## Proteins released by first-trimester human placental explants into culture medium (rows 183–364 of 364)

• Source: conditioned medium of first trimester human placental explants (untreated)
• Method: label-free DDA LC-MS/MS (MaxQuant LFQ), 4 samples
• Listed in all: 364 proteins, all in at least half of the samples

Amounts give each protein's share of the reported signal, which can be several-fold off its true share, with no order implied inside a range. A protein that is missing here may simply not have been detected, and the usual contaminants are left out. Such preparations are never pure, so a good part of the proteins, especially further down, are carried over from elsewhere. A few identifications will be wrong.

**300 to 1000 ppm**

| gene | name | known location |
| --- | --- | --- |
| ACTN1 | Alpha-actinin-1 | cytoplasm and cytoskeleton |
| ANXA4 | Annexin A4 | zymogen granule membrane |
| B2M | Beta-2-microglobulin | secreted and cell surface |
| BLMH | Bleomycin hydrolase | cytoplasm and cytoplasmic granule |
| CAND1 | Cullin-associated NEDD8-dissociated protein 1 | cytoplasm and nucleus |
| CAP1 | Adenylyl cyclase-associated protein 1 | cell membrane |
| CFB | Complement factor B | secreted and cell surface |
| CHID1 | Chitinase domain-containing protein 1 | secreted and lysosome |
| COL1A1 | Collagen alpha-1(I) chain | secreted and extracellular space |
| COL1A2 | Collagen alpha-2(I) chain | secreted and extracellular space |
| COL5A1 | Collagen alpha-1(V) chain | secreted and extracellular space |
| CP | Ceruloplasmin | secreted |
| CTSD | Cathepsin D | lysosome and melanosome |
| DCN | Decorin | secreted and extracellular space |
| DDB1 | DNA damage-binding protein 1 | cytoplasm and nucleus |
| DDX39B/DDX39A | Spliceosome RNA helicase DDX39B | nucleus and cytoplasm |
| DNAJB11 | DnaJ homolog subfamily B member 11 | endoplasmic reticulum |
| DSG2 | Desmoglein-2 | cell membrane and cell junction |
| FGG | Fibrinogen gamma chain | secreted |
| FSCN1 | Fascin | cytoplasm and cytosol |
| FTH1 | Ferritin heavy chain | cytoplasm and lysosome |
| FUCA1 | Tissue alpha-L-fucosidase | lysosome |
| GDI1 | Rab GDP dissociation inhibitor alpha | cytoplasm and Golgi |
| GGCT | Gamma-glutamylcyclotransferase |  |
| GOT1 | Aspartate aminotransferase, cytoplasmic | cytoplasm |
| GSN | Gelsolin | cytoplasm and cytoskeleton |
| H1-0 | Histone H1.0 | nucleus and chromosome |
| HNRNPD | Heterogeneous nuclear ribonucleoprotein D0 | nucleus and cytoplasm |
| HPX | Hemopexin | secreted |
| HSPA4 | Heat shock 70 kDa protein 4 | cytoplasm |
| IGFBP5 | Insulin-like growth factor-binding protein 5 | secreted and cytoplasm |
| ILF3 | Interleukin enhancer-binding factor 3 | nucleus and nucleolus |
| IQGAP1 | Ras GTPase-activating-like protein IQGAP1 | cell membrane and nucleus |
| ITIH4 | Inter-alpha-trypsin inhibitor heavy chain H4 | secreted |
| KRT7 | Keratin, type II cytoskeletal 7 | cytoplasm |
| LAP3 | Cytosol aminopeptidase | cytoplasm |
| LMNA | Prelamin-A/C | nucleus and nucleoplasm |
| MARCKS | Myristoylated alanine-rich C-kinase substrate | cell membrane and cytoplasm |
| MMP2 | 72 kDa type IV collagenase | secreted and extracellular space |
| NASP | Nuclear autoantigenic sperm protein | cytoplasm and nucleus |
| NPEPPS | Puromycin-sensitive aminopeptidase | cytoplasm and cytosol |
| NT5E | 5'-nucleotidase | cell membrane |
| ORM1 | Alpha-1-acid glycoprotein 1 | secreted |
| PA2G4 | Proliferation-associated protein 2G4 | cytoplasm and nucleus |
| PDIA5 | Protein disulfide-isomerase A5 | endoplasmic reticulum |
| PGM1 | Phosphoglucomutase-1 | cytoplasm |
| PLTP | Phospholipid transfer protein | secreted and nucleus |
| PPP2R1A | Serine/threonine-protein phosphatase 2A 65 kDa regulatory subunit A alpha isoform | cytoplasm and nucleus |
| PSMA1 | Proteasome subunit alpha type-1 | cytoplasm and nucleus |
| PSMA5 | Proteasome subunit alpha type-5 | cytoplasm and nucleus |
| PSMB1 | Proteasome subunit beta type-1 | cytoplasm and nucleus |
| PSMB2 | Proteasome subunit beta type-2 | cytoplasm and nucleus |
| PSMB4 | Proteasome subunit beta type-4 | cytoplasm and nucleus |
| PSMB6 | Proteasome subunit beta type-6 | cytoplasm and nucleus |
| QSOX1 | Sulfhydryl oxidase 1 | Golgi and secreted |
| RAB1A/RAB1B | Ras-related protein Rab-1A | Golgi and endoplasmic reticulum |
| RASA1 | Ras GTPase-activating protein 1 | cytoplasm |
| RCN2 | Reticulocalbin-2 | endoplasmic reticulum |
| RPLP0/RPLP0P6 | Large ribosomal subunit protein uL10 | nucleus and cytoplasm |
| RPLP2 | Large ribosomal subunit protein P2 |  |
| RPSA | Small ribosomal subunit protein uS2 | cell membrane and cytoplasm |
| SERPINA3 | Alpha-1-antichymotrypsin | secreted |
| SERPINB2 | Plasminogen activator inhibitor 2 | cytoplasm and secreted |
| SERPINC1 | Antithrombin-III | secreted and extracellular space |
| SERPINH1 | Serpin H1 | endoplasmic reticulum |
| SPARC | SPARC | secreted and extracellular space |
| SPINT1 | Kunitz-type protease inhibitor 1 | secreted and cytoplasm |
| TGFBI | Transforming growth factor-beta-induced protein ig-h3 | secreted and extracellular space |
| TXNRD1 | Thioredoxin reductase 1, cytoplasmic | cytoplasm and nucleus |
| UGP2 | UTP--glucose-1-phosphate uridylyltransferase | cytoplasm |
| YWHAQ | 14-3-3 protein theta | cytoplasm |

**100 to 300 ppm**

| symbol | name | known location |
| --- | --- | --- |
| AARS1 | Alanine--tRNA ligase, cytoplasmic | cytoplasm and nucleus |
| ACO1 | Cytoplasmic aconitate hydratase | cytoplasm and cytosol |
| ACTR2 | Actin-related protein 2 | cytoplasm and cytoskeleton |
| ACTR3 | Actin-related protein 3 | cytoplasm and cytoskeleton |
| ADH5 | Alcohol dehydrogenase class-3 | cytoplasm |
| AGL | Glycogen debranching enzyme | cytoplasm |
| AOC1 | Diamine oxidase [copper-containing] | secreted and extracellular space |
| AP1B1 | AP-1 complex subunit beta-1 | Golgi and cytoplasmic vesicle |
| APEH | Acylamino-acid-releasing enzyme | cytoplasm |
| ARCN1 | Coatomer subunit delta | cytoplasm and Golgi |
| ARF1/ARF3 | ADP-ribosylation factor 1 | Golgi and synapse |
| ARHGAP1 | Rho GTPase-activating protein 1 | cytoplasm |
| ARHGDIB | Rho GDP-dissociation inhibitor 2 | cytoplasm and cytosol |
| ARPC2 | Actin-related protein 2/3 complex subunit 2 | cytoplasm and cytoskeleton |
| ARPC4 | Actin-related protein 2/3 complex subunit 4 | cytoplasm and cytoskeleton |
| BPGM | Bisphosphoglycerate mutase |  |
| CD14 | Monocyte differentiation antigen CD14 | cell membrane and secreted |
| CLIC3 | Chloride intracellular channel protein 3 | nucleus and membrane |
| CLTC | Clathrin heavy chain 1 | cytoplasmic vesicle membrane and membrane |
| CLU | Clusterin | secreted and cytoplasm |
| CMAS | N-acylneuraminate cytidylyltransferase | nucleus |
| COL6A1 | Collagen alpha-1(VI) chain | secreted and extracellular space |
| CORO1C | Coronin-1C | cell membrane and cell projection |
| CTSB | Cathepsin B | lysosome and melanosome |
| DPP4 | Dipeptidyl peptidase 4 | secreted and cell membrane |
| EEF1G | Elongation factor 1-gamma |  |
| EHD1 | EH domain-containing protein 1 | recycling endosome membrane and early endosome membrane |
| FGA | Fibrinogen alpha chain | secreted |
| FGB | Fibrinogen beta chain | secreted |
| FSTL1 | Follistatin-related protein 1 | secreted |
| GLOD4 | Glyoxalase domain-containing protein 4 | mitochondrion |
| GSS | Glutathione synthetase |  |
| H1-5 | Histone H1.5 | nucleus and chromosome |
| HEXA | Beta-hexosaminidase subunit alpha | lysosome |
| HK1 | Hexokinase-1 | mitochondrion and cytoplasm |
| HSPG2 | Basement membrane-specific heparan sulfate proteoglycan core protein | secreted and extracellular space |
| IGHG4 | Immunoglobulin heavy constant gamma 4 | secreted and cell membrane |
| IGKV3-20 | Immunoglobulin kappa variable 3-20 | secreted and cell membrane |
| ILF2 | Interleukin enhancer-binding factor 2 | nucleus and nucleolus |
| KYNU | Kynureninase | cytoplasm and cytosol |
| LAMP1 | Lysosome-associated membrane glycoprotein 1 | lysosome and endosome membrane |
| LGALS3BP | Galectin-3-binding protein | secreted and extracellular space |
| MACROH2A1 | Core histone macro-H2A.1 | nucleus and chromosome |
| MYL12A/MYL12B | Myosin regulatory light chain 12A |  |
| NCL | Nucleolin | nucleus and nucleolus |
| NIBAN2 | Protein Niban 2 | cytoplasm and cytosol |
| NME2/NME2P1 | Nucleoside diphosphate kinase B | cytoplasm and cell projection |
| NPM1 | Nucleophosmin | nucleus and nucleolus |
| NUCB2 | Nucleobindin-2 | Golgi and membrane |
| PARK7 | Parkinson disease protein 7 | cell membrane and cytoplasm |
| PLOD2 | Procollagen-lysine,2-oxoglutarate 5-dioxygenase 2 | rough endoplasmic reticulum membrane |
| PRDX5 | Peroxiredoxin-5, mitochondrial | mitochondrion and cytoplasm |
| PSMB3 | Proteasome subunit beta type-3 | cytoplasm and nucleus |
| PSME1 | Proteasome activator complex subunit 1 |  |
| QPRT | Nicotinate-nucleotide pyrophosphorylase [carboxylating] |  |
| RNH1 | Ribonuclease inhibitor | cytoplasm and nucleus |
| SERPINF2 | Alpha-2-antiplasmin | secreted |
| SIL1 | Nucleotide exchange factor SIL1 | endoplasmic reticulum |
| SLC2A1 | Solute carrier family 2, facilitated glucose transporter member 1 | cell membrane and melanosome |
| SND1 | Staphylococcal nuclease domain-containing protein 1 | cytoplasm and nucleus |
| ST13/ST13P5/ST13P4 | Hsc70-interacting protein | cytoplasm |
| STC1 | Stanniocalcin-1 | secreted |
| STIP1 | Stress-induced-phosphoprotein 1 | cytoplasm and nucleus |
| SUMF2 | Inactive C-alpha-formylglycine-generating enzyme 2 | endoplasmic reticulum |
| TFPI2 | Tissue factor pathway inhibitor 2 | secreted |
| TLN1 | Talin-1 | cell projection and ruffle membrane |
| WDR1 | WD repeat-containing protein 1 | cytoplasm and cytoskeleton |

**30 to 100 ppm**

| gene | protein | known location |
| --- | --- | --- |
| ANP32B | Acidic leucine-rich nuclear phosphoprotein 32 family member B | nucleus and cytoplasm |
| ASS1 | Argininosuccinate synthase | cytoplasm and cytosol |
| ATP6V1A | V-type proton ATPase catalytic subunit A | cytoplasm and cytosol |
| BCAM | Basal cell adhesion molecule | cell membrane |
| C4B | Complement C4-B | secreted and synapse |
| CD163 | Scavenger receptor cysteine-rich type 1 protein M130 | secreted and cell membrane |
| CDC37 | Hsp90 co-chaperone Cdc37 | cytoplasm |
| CORO1A | Coronin-1A | cytoplasm and cytoskeleton |
| CYRIB | CYFIP-related Rac1 interactor B | membrane and mitochondrion |
| DAB2 | Disabled homolog 2 | cytoplasm and cytoplasmic vesicle |
| DPP3 | Dipeptidyl peptidase 3 | cytoplasm and cytosol |
| DPYSL2 | Dihydropyrimidinase-related protein 2 | cytoplasm and cytosol |
| EEF1B2 | Elongation factor 1-beta |  |
| EIF2S1 | Eukaryotic translation initiation factor 2 subunit 1 | cytoplasm and stress granule |
| EIF4A2 | Eukaryotic initiation factor 4A-II |  |
| ENG | Endoglin | cell membrane |
| ETF1 | Eukaryotic peptide chain release factor subunit 1 | cytoplasm |
| FKBP4 | Peptidyl-prolyl cis-trans isomerase FKBP4 | cytoplasm and cytosol |
| FLNB | Filamin-B | cytoplasm and cell cortex |
| GAA | Lysosomal alpha-glucosidase | lysosome |
| GNS | N-acetylglucosamine-6-sulfatase | lysosome |
| HDGF | Hepatoma-derived growth factor | nucleus and cytoplasm |
| INHBA | Inhibin beta A chain | secreted |
| LMNB1 | Lamin-B1 | nucleus |
| LMNB2 | Lamin-B2 | nucleus |
| MDH2 | Malate dehydrogenase, mitochondrial | mitochondrion |
| MOGS | Mannosyl-oligosaccharide glucosidase | endoplasmic reticulum |
| NID2 | Nidogen-2 | secreted and extracellular space |
| PAPPA2 | Pappalysin-2 | secreted |
| PCNA | Proliferating cell nuclear antigen | nucleus |
| PSMA2 | Proteasome subunit alpha type-2 | cytoplasm and nucleus |
| RPS21 | Small ribosomal subunit protein eS21 | cytoplasm and cytosol |
| S100A9 | Protein S100-A9 | secreted and cytoplasm |
| SEMA7A | Semaphorin-7A | cell membrane |
| TAGLN | Transgelin | cytoplasm |
| TAGLN2 | Transgelin-2 |  |
| VPS26A | Vacuolar protein sorting-associated protein 26A | cytoplasm and endosome membrane |
| VTN | Vitronectin | secreted and extracellular space |
| WARS1 | Tryptophan--tRNA ligase, cytoplasmic | cytoplasm |
| XRCC5 | X-ray repair cross-complementing protein 5 | nucleus and nucleolus |
| XRCC6 | X-ray repair cross-complementing protein 6 | nucleus and chromosome |

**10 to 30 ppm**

| gene name | protein | known location |
| --- | --- | --- |
| APOB | Apolipoprotein B-100 | cytoplasm and secreted |
| CPPED1 | Serine/threonine-protein phosphatase CPPED1 | cytoplasm |
| GNPDA1 | Glucosamine-6-phosphate deaminase 1 | cytoplasm |